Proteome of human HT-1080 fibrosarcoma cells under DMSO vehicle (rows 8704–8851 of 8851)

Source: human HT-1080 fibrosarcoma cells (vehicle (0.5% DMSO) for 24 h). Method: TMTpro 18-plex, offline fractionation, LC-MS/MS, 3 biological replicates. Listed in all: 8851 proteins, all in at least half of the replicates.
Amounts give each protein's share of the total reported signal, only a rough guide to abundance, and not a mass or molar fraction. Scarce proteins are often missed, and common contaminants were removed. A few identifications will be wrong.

* ZNF230  0.17 ppm
* PIGL  0.17 ppm
* RMND5B  0.16 ppm
* FAAP20  0.16 ppm
* IRF5  0.16 ppm
* MIEF2  0.16 ppm
* KIAA1586  0.16 ppm
* NAIF1  0.16 ppm
* GCNT3  0.16 ppm
* PCSK5  0.15 ppm
* SEMA5A  0.15 ppm
* ZNF839  0.15 ppm
* ANO8  0.15 ppm
* UBXN2B  0.15 ppm
* S100A9  0.15 ppm
* AKNA  0.15 ppm
* KIF7  0.15 ppm
* RRAGA  0.15 ppm
* PPFIA2  0.14 ppm
* C11orf24  0.14 ppm
* SCN1B  0.14 ppm
* ODAD2  0.14 ppm
* ZNF484  0.14 ppm
* SGCB  0.14 ppm
* LZTS3  0.14 ppm
* MAST3  0.14 ppm
* ZBTB7B  0.14 ppm
* E2F8  0.14 ppm
* MMP15  0.13 ppm
* RGS19  0.13 ppm
* RRAD  0.13 ppm
* C1orf226  0.13 ppm
* ASAP3  0.13 ppm
* CDK14  0.13 ppm
* LATS2  0.13 ppm
* SCML1  0.13 ppm
* BBS7  0.12 ppm
* UBXN2A  0.12 ppm
* CELSR3  0.12 ppm
* ZSCAN5A  0.12 ppm
* B4GALT2  0.12 ppm
* IRX1  0.12 ppm
* BMP6  0.12 ppm
* USPL1  0.12 ppm
* ZNF704  0.12 ppm
* FIZ1  0.11 ppm
* PLCXD1  0.11 ppm
* MZF1  0.11 ppm
* NR3C2  0.11 ppm
* ATP2A3  0.11 ppm
* TMEM44  0.11 ppm
* readthrough, Zinc finger protein 284 (K7ENM7)  0.11 ppm
* ZNF823  0.11 ppm
* RASSF1  0.11 ppm
* PJA1  0.11 ppm
* PCED1A  0.11 ppm
* ATP2B3  0.11 ppm
* SPTA1  0.11 ppm
* PHF13  0.11 ppm
* ZNF276  0.1 ppm
* RFNG  0.1 ppm
* FAM161A  0.1 ppm
* ZBTB37  0.1 ppm
* MYLIP  0.099 ppm
* SLC35F5  0.098 ppm
* ZKSCAN3  0.097 ppm
* IL18R1  0.096 ppm
* NOTCH3  0.094 ppm
* USP31  0.094 ppm
* GPR161  0.093 ppm
* RPS29  0.09 ppm
* CLDN12  0.09 ppm
* LNX2  0.086 ppm
* ATXN7L1  0.086 ppm
* ODF2L  0.085 ppm
* IFFO1  0.084 ppm
* NATD1  0.084 ppm
* SORBS1  0.084 ppm
* SLC22A23  0.084 ppm
* SERTAD2  0.083 ppm
* FANCL  0.083 ppm
* TRMT44  0.083 ppm
* BRME1  0.082 ppm
* ABHD4  0.082 ppm
* ELAC1  0.081 ppm
* STAT5A  0.078 ppm
* MAGEA1  0.076 ppm
* MACROD2  0.075 ppm
* MDM1  0.075 ppm
* PRRT3  0.074 ppm
* HECW2  0.074 ppm
* SSX3  0.073 ppm
* LECT2  0.073 ppm
* SLC39A9  0.071 ppm
* PDE4DIP  0.071 ppm
* PCMTD2  0.069 ppm
* IL6R  0.069 ppm
* TDG  0.069 ppm
* P2RX4  0.066 ppm
* STOML1  0.066 ppm
* ZFTA  0.065 ppm
* ARHGEF3  0.064 ppm
* RETREG1  0.063 ppm
* DNAJB5  0.063 ppm
* CLK4  0.061 ppm
* SLC8B1  0.06 ppm
* RINL  0.058 ppm
* ZBTB6  0.057 ppm
* FAM222B  0.057 ppm
* NDUFAF6  0.056 ppm
* ATP4A  0.056 ppm
* TBL1Y  0.053 ppm
* PLEKHA8  0.052 ppm
* PWWP2B  0.052 ppm
* PUF60  0.048 ppm
* ADAMTSL4  0.046 ppm
* SIRT3  0.045 ppm
* SLC4A3  0.045 ppm
* NUAK2  0.044 ppm
* MINDY4  0.043 ppm
* ENDOV  0.042 ppm
* MCTP2  0.04 ppm
* NR2F1  0.038 ppm
* LRFN3  0.037 ppm
* PGAP2  0.037 ppm
* CLIC2  0.035 ppm
* IGSF10  0.034 ppm
* ABCG2  0.034 ppm
* LAMA3  0.033 ppm
* NPLOC4  0.031 ppm
* PLCE1  0.028 ppm
* LAMTOR4  0.028 ppm
* SUSD6  0.025 ppm
* MARVELD1  0.023 ppm
* KRBA1  0.023 ppm
* RANBP17  0.022 ppm
* WHRN  0.022 ppm
* NDUFB2  0.021 ppm
* CDH17  0.021 ppm
* KIAA2012  0.019 ppm
* TEC  0.019 ppm
* ZNF236  0.016 ppm
* GBP6  0.014 ppm
* ZFP36  0.013 ppm
* RNF217  0.011 ppm
* PKLR  0.01 ppm
* FBLN1  0.01 ppm
* BTRC  0.0093 ppm